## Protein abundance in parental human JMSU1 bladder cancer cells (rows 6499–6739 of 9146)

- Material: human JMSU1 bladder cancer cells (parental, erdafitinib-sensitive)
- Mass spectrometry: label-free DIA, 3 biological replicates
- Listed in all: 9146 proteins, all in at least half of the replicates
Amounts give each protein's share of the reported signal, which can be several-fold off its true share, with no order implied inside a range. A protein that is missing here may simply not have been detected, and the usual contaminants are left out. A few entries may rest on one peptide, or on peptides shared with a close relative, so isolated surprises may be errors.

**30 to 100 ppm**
- ABCB1
- ADCY7
- AGAP1
- AKT3
- AKTIP
- ALKBH7
- ANKRD2
- APH1B
- ARL15
- ATG10
- ATP6V0A2
- BAD
- CA2
- CCNA2
- CDCA3
- CHURC1
- CLCC1
- CLMN
- COMMD10
- CRACR2A
- CRIP1
- CSF1
- CTSH
- CUEDC2
- DDX11
- DNASE2
- EMC10
- ENKD1
- EPCAM
- ERI3
- EXT1
- EYA3
- F9
- FBLN2
- FICD
- GALNT11
- GPBP1
- HENMT1
- HLA-C
- HOMER2
- ITPRIPL2
- KCT2
- KCTD5
- KIF5A
- KIFAP3
- LIMD1
- LPCAT3
- MARCHF7
- MPND
- MRPL50
- MRPL51
- MYRF
- NOL12
- NTN4
- NUS1
- OAS1
- OGFOD1
- PANK2
- PCGF1
- PCLAF
- PIGBOS1
- PIK3R3
- PIP4P1
- PLEKHF1
- POMK
- PPCDC
- PPRC1
- PRSS23
- PRUNE2
- PSMB10
- PYROXD1
- R3HCC1L
- RASA4
- RAVER2
- RFXAP
- ROR2
- RPP30
- SELENOO
- SETD6
- SHB
- SLC25A16
- SLC35A1
- SLC4A1AP
- SLX4
- SMARCB1
- STK11
- STXBP5
- SYNGR1
- TACO1
- TBC1D25
- TMEM192
- TRUB2
- TTL
- UBQLN1
- UNK
- USP35
- WNT16
- YIF1B
- ZBTB33
- ZC3HC1
- ZFP64

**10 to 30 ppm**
- ACOT1
- ADAMTS1
- ALPK1
- ARID3A
- ASCC2
- BLZF1
- C1orf159
- C1orf174
- CASP8AP2
- CCHCR1
- CD99L2
- CDC26
- CDC42EP1
- CEBPZOS
- CENPU
- CEP68
- CEPT1
- CHD6
- CPLANE1
- CPTP
- CSRP2
- CTSL
- CYB561
- DBF4
- DDRGK1
- DENND2B
- DESI2
- DNAJB9
- DOCK11
- DOK4
- DPH1
- DPY19L4
- DUSP22
- EFCAB14
- EIF4EBP2
- EXD2
- EXOSC3
- FAM241A
- FLAD1
- FMC1
- GALNT1
- GDAP2
- GLTP
- HAUS8
- HEBP2
- HOMER3
- IL17RA
- IPO13
- IRF9
- JAG2
- JPH1
- KHNYN
- KLF3
- L3MBTL3
- LIMK1
- LIPA
- LPL
- MAK16
- MAP1A
- MAPK12
- MAPK9
- METTL5
- MICU2
- MOCS2
- MRPS34
- MST1R
- MTMR6
- NAA16
- NAGA
- NCSTN
- NDUFA3
- NDUFA7
- NDUFV3
- NEIL2
- NEURL4
- NF2
- NLGN2
- NPHP1
- NSMCE4A
- NUB1
- ODAD2
- OIP5
- PARD6B
- PDCD7
- PDE6D
- PFDN5
- PHF20L1
- PIP4K2B
- PMF1
- POLE4
- POLK
- POMGNT2
- PPM1E
- PPM1L
- PPP1R3B
- PRKACB
- PRKD2
- PSPH
- RANGRF
- RHEBL1
- RIMKLB
- RNF10
- RNF13
- RP9
- RPS6KA4
- SCARF2
- SDHAF2
- SEPTIN2
- SERPINB8
- SGK3
- SHOC2
- SIGMAR1
- SLC16A7
- SLC20A1
- SLC25A21
- SLC35B4
- SLC67A1
- SMAP1
- SNAPIN
- SOX13
- SP110
- SP140L
- SPPL2B
- SUPT20H
- TENT2
- TEP1
- TLCD4
- TMED3
- TMEM39B
- TMEM9B
- TNRC6A
- TPRN
- TPST1
- TTLL5
- TXNDC9
- USP20
- WEE1
- ZBTB10
- ZFAND5
- ZNF581